## Sus scrofa proliferating cell nuclear antigen (NP_001278854.1)

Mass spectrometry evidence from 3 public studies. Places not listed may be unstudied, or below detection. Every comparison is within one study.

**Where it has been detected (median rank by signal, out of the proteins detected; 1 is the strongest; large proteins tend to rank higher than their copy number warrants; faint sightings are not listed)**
• muscle satellite cells: no. 410 of 2700 (1 study)
• heart: no. 840 of 1700 (1 study)
• skeletal muscle: no. 960 of 1400 (1 study)
• skeletal muscle (thigh): no. 1200 of 1700 (1 study)

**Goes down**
• satellite cells isolated from skeletal muscle of 3-day-old pigs and expanded in culture; differentiated vs proliferating, DMD: 3.9-fold (n=4)